Canis lupus LGALS3 Galectin-3

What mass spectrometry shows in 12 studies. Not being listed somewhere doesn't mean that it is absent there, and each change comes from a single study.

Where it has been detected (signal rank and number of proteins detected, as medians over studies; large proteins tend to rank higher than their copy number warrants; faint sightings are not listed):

- MDCK cells; rank 3 of 740 (1 study)
- MDCK cells (Canis lupus familiaris with Influenza A virus); rank 6 of 1300 (1 study)
- SI-6 cells (Canis lupus familiaris with Influenza A virus); rank 7 of 1300 (1 study)
- mammary tumor; rank 120 of 2000 (1 study)
- endothelial colony-forming cells; rank 260 of 7200 (1 study)
- mammary gland stroma; rank 89 of 160 (1 study)

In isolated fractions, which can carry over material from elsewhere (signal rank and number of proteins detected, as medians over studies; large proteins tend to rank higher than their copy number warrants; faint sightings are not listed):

- adipose-derived mesenchymal stem cells, culture medium; rank 48 of 580 (2 studies, 31 to 66)
- bone marrow mesenchymal stem cells, culture medium; rank 67 of 560 (1 study)
- MDCK cells, extracellular vesicles; rank 100 of 680 (2 studies, 26 to 180)
- distal colon, mucus; rank 780 of 3600 (1 study)

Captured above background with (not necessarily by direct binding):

- streptavidin pull-downs of APEX2 proximity-labelled proteins from MDCK-II cells | Pals1-APEX2-EGFP with H2O2 (0 min) vs no-peroxide control | 21-fold (n=3)